# RACK1 – Small ribosomal subunit protein RACK1, Equus caballus [F7AWX3]

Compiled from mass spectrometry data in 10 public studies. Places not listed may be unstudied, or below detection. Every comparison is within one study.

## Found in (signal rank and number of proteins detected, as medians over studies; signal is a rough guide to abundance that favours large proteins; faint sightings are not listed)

  superficial digital flexor tendon [no. 240 of 4600 (1 study)]
  common digital extensor tendon [no. 250 of 3800 (1 study)]
  articular cartilage [no. 230 of 3000 (1 study)]
  myofibroblasts [no. 240 of 3200 (1 study)]
  deep digital flexor tendon [no. 270 of 3900 (1 study)]
  dental pulp [no. 170 of 880 (1 study)]
  left atrium [no. 520 of 2800 (2 studies, 390 to 650)]
  right atrium [no. 570 of 3000 (1 study)]
  endometrium [no. 510 of 2000 (1 study)]
  left ventricle [no. 660 of 2700 (1 study)]
  yolk sac fluid [no. 380 of 660 (1 study)]
  synovial fluid [no. 400 of 670 (1 study)]

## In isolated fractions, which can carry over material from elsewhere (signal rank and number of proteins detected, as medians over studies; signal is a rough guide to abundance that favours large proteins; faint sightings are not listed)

  superficial digital flexor tendon, interfascicular matrix [no. 80 of 370 (1 study)]